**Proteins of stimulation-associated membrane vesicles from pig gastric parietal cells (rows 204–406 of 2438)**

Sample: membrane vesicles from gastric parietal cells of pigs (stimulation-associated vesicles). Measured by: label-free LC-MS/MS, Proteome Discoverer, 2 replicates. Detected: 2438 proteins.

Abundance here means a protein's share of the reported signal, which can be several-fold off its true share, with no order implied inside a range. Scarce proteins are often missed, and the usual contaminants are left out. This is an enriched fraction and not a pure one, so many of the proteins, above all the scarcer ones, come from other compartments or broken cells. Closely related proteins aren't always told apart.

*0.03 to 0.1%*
Gene	Protein
A0A287BAB3	Ig-like domain-containing protein
A0A8W4FRI5	Ig-like domain-containing protein
A4GNT	Alpha-1,4-N-acetylglucosaminyltransferase
ACSL1	Long-chain-fatty-acid--CoA ligase
ALCAM	CD166 antigen
ALDH1A1	Aldehyde dehydrogenase 1A1
AP1B1	AP complex subunit beta
APMAP	Adipocyte plasma membrane-associated protein
ATP5F1C	ATP synthase subunit gamma
ATP6V0A1	V-type proton ATPase subunit a
B4GALT1	Beta-1,4-galactosyltransferase
BASP1	Brain abundant membrane attached signal protein 1
CAP1	Adenylyl cyclase-associated protein
CD47	Leukocyte surface antigen CD47
CD63	Tetraspanin
CFL1	Cofilin 1
CHIA	Acidic mammalian chitinase
CISD1	CDGSH iron sulfur domain 1
CKAP4	Cytoskeleton associated protein 4
COTL1	Coactosin-like protein
CXADR	CXADR Ig-like cell adhesion molecule
DDOST	Dolichyl-diphosphooligosaccharide--protein glycosyltransferase 48 kDa subunit
DLG1	Disks large homolog 1
DYNC1H1	Cytoplasmic dynein 1 heavy chain 1
EFR3A	Protein EFR3 homolog A
ELAPOR1	Endosome/lysosome-associated apoptosis and autophagy regulator 1
EPB41L2	Protein 4.1
ERGIC1	Endoplasmic reticulum-Golgi intermediate compartment protein
FKBP11	peptidylprolyl isomerase
FLNB	Filamin B
FUT8	Alpha-(1,6)-fucosyltransferase
GALNT12	Polypeptide N-acetylgalactosaminyltransferase
GDI2	Rab GDP dissociation inhibitor
GNA11	Guanine nucleotide-binding protein subunit alpha
GOLGA5	Golgin subfamily A member 5
GPD1L	Glycerol-3-phosphate dehydrogenase
GPRC5C	G protein-coupled receptor class C group 5 member C
GSN	Gelsolin
HADHA	Trifunctional enzyme subunit alpha, mitochondrial
HK1	hexokinase
HSP90AB1	Heat shock protein 90 alpha family class B member 1
HSPB1	Heat shock protein beta-1
IGHM	Ig mu chain C region
ITGB4	Integrin beta
K7GS22	ATP synthase F1 subunit epsilon
KIAA2013	KIAA2013
LSR	Lipolysis stimulated lipoprotein receptor
MDH2	Malate dehydrogenase
MTCH2	Uncharacterized protein
MUC1	Mucin-1
NDRG1	N-myc downstream regulated 1
NME2	Nucleoside diphosphate kinase
P4HB	Protein disulfide-isomerase
PALM3	Paralemmin 3
PARK7	Parkinson disease protein 7 homolog
PDCD6IP	Programmed cell death 6-interacting protein
PDIA2	protein disulfide-isomerase
PEBP1	Phosphatidylethanolamine-binding protein 1
PFN1	Profilin
PGAM1	Phosphoglycerate mutase
PI4KA	1-phosphatidylinositol 4-kinase
PLXNB2	Plexin B2
PPM1L	Protein phosphatase 1L
PRDX1	Peroxiredoxin-1
PRDX5	Peroxiredoxin-5
PRKAR1A	cAMP-dependent protein kinase type I-alpha regulatory subunit
PTGFRN	Prostaglandin F2 receptor negative regulator
RAB3D	Ras-related protein Rab-3
RAB5C	small monomeric GTPase
RALB	small monomeric GTPase
RHOG	Rho-related GTP-binding protein RhoG
RPL11	Large ribosomal subunit protein uL5
RPN2	Dolichyl-diphosphooligosaccharide--protein glycosyltransferase subunit 2
RRAS	RAS related
RRBP1	Ribosome-binding protein 1
SCRIB	Protein scribble homolog
SDHA	Succinate dehydrogenase [ubiquinone] flavoprotein subunit, mitochondrial
SLC25A5	ADP/ATP translocase
SNAP23	Synaptosomal-associated protein
SPTBN1	Spectrin beta chain
ST6GAL1	Beta-galactoside alpha-2,6-sialyltransferase 1
STX7	Syntaxin-7
SYNGR2	Synaptogyrin
TAGLN2	Transgelin
tkt	Transketolase
TMED9	Transmembrane emp24 domain-containing protein 9
TXN	Thioredoxin
UGT1A6	glucuronosyltransferase
UTRN	Utrophin
VAPB	VAMP associated protein B and C
VAT1	Synaptic vesicle membrane protein VAT-1 homolog
WDR1	WD repeat-containing protein 1

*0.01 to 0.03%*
Symbol	Description
A0A5G2QCF0	Trans-Golgi network integral membrane protein 2
ABCC3	Multidrug resistance-associated protein 1
ACTN4	Actinin alpha 4
ACTR2	Actin-related protein 2
AHSG	Alpha-2-HS-glycoprotein
ALDH9A1	4-trimethylaminobutyraldehyde dehydrogenase
APOA1	Apolipoprotein A-I
ARF6	ADP-ribosylation factor 6
ARL8B	ADP-ribosylation factor-like protein 8B
ATP5MJ	ATP synthase membrane subunit j
ATP5MK	ATP synthase membrane subunit k
ATP6V0D1	V-type proton ATPase subunit
ATP8B1	Phospholipid-transporting ATPase
B3GALNT1	UDP-GalNAc:beta-1,3-N-acetylgalactosaminyltransferase 1
BDH1	D-beta-hydroxybutyrate dehydrogenase, mitochondrial
BPNT2	Golgi-resident adenosine 3',5'-bisphosphate 3'-phosphatase
CALM2	Calmodulin 1
CALR	Calreticulin
CD81	CD81 molecule
CDH16	Cadherin-16
CHCHD3	Coiled-coil-helix-coiled-coil-helix domain containing 3
CHEK1	Dolichyl-diphosphooligosaccharide--protein glycosyltransferase subunit STT3A
CNP	2',3'-cyclic-nucleotide 3'-phosphodiesterase
COPA	Coatomer subunit alpha
COX7A1	Cytochrome c oxidase subunit 7A1, mitochondrial
DAAM1	Disheveled-associated activator of morphogenesis 1
DBI	Acyl-CoA-binding protein
DNAJC5	DnaJ homolog subfamily C member 5
EPHX1	Epoxide hydrolase 1
F1STC5	Ig-like domain-containing protein
FAM20B	Glycosaminoglycan xylosylkinase
FAM3B	FAM3 metabolism regulating signaling molecule B
FARP1	FERM, ARHGEF and pleckstrin domain-containing protein 1
FLOT1	Flotillin-1
FLOT2	Flotillin
GKN1	Gastrokine-1
GLIPR2	Golgi-associated plant pathogenesis-related protein 1
GLT8D1	Glycosyltransferase 8 domain-containing protein 1
GNAI1	Guanine nucleotide-binding protein G(i) subunit alpha-1
GNAO1	Guanine nucleotide-binding protein G(o) subunit alpha
GNG7	Guanine nucleotide-binding protein subunit gamma
GORASP2	Golgi reassembly stacking protein 2
GSTP1	Glutathione S-transferase
ITCH	E3 ubiquitin-protein ligase
ITGA1	Integrin alpha-1
LASP1	LIM and SH3 domain protein 1
LOC396685	Serpin domain-containing protein
LRBA	Neurobeachin
LRRC59	Leucine-rich repeat-containing protein 59
LTA4H	Leukotriene A(4) hydrolase
MAN1A2	alpha-1,2-Mannosidase
MAN1B1	alpha-1,2-Mannosidase
MIF	Macrophage migration inhibitory factor
NCEH1	Neutral cholesterol ester hydrolase 1
NDUFA8	NADH dehydrogenase [ubiquinone] 1 alpha subcomplex subunit 8
NDUFB10	NADH dehydrogenase [ubiquinone] 1 beta subcomplex subunit 10
NEDD4L	HECT-type E3 ubiquitin transferase
NHERF1	Na(+)/H(+) exchange regulatory cofactor NHE-RF
NIBAN1	Niban apoptosis regulator 1
NPTN	Neuroplastin
NSF	Vesicle-fusing ATPase
OCLN	Occludin
P12067	Lysozyme C-1
PACSIN2	Protein kinase C and casein kinase substrate in neurons 2
PCBP1	Poly(rC) binding protein 1
PFKL	ATP-dependent 6-phosphofructokinase
PFKP	ATP-dependent 6-phosphofructokinase
PHB1	Prohibitin
PHB2	Prohibitin
PHGDH	D-3-phosphoglycerate dehydrogenase
PLXNB1	Plexin-B1
PRKACA	cAMP-dependent protein kinase catalytic subunit alpha
PRKAR2A	cAMP-dependent protein kinase type II-alpha regulatory subunit
PRKCA	Protein kinase C
RAB18	Ras-related protein Rab-18
RAB35	Ras-related protein Rab-35
RAB8A	small monomeric GTPase
RALA	small monomeric GTPase
REEP5	Receptor expression-enhancing protein
RER1	Protein RER1
RPS16	Small ribosomal subunit protein uS9
RPS27A	Ubiquitin-ribosomal protein eS31 fusion protein
SCAMP1	Secretory carrier-associated membrane protein 1
SCAMP3	Secretory carrier-associated membrane protein
SDHB	Succinate dehydrogenase [ubiquinone] iron-sulfur subunit, mitochondrial
SLC12A6	Solute carrier family 12 member 6
SLC16A1	Monocarboxylate transporter 1
SLC16A7	Monocarboxylate transporter 2
SLC25A11	Mitochondrial 2-oxoglutarate/malate carrier protein
SLC25A13	Electrogenic aspartate/glutamate antiporter SLC25A13, mitochondrial
SLC35A3	Solute carrier family 35 member A3
SLC44A1	Choline transporter-like protein
SLC4A4	Anion exchange protein
ST13	ST13 Hsp70 interacting protein
STOM	Stomatin
STX3	Syntaxin-3
STXBP2	Syntaxin binding protein 2
TESC	Calcineurin B homologous protein 3
TFRC	Transferrin receptor protein 1
THY1	Thy-1 membrane glycoprotein
TJP2	Tight junction protein 2
TMEM165	GDT1 family protein
TPM4	Tropomyosin alpha-4 chain
TUBB	Tubulin beta chain
UQCRFS1	Ubiquinol-cytochrome c reductase, Rieske iron-sulfur polypeptide 1
UQCRH	Cytochrome b-c1 complex subunit 6
UQCRQ	Cytochrome b-c1 complex subunit 8
YES1	Tyrosine-protein kinase
YWHAB	Tyrosine 3-monooxygenase/tryptophan 5-monooxygenase activation protein beta
YWHAH	Tyrosine 3-monooxygenase/tryptophan 5-monooxygenase activation protein eta
ZDHHC5	Palmitoyltransferase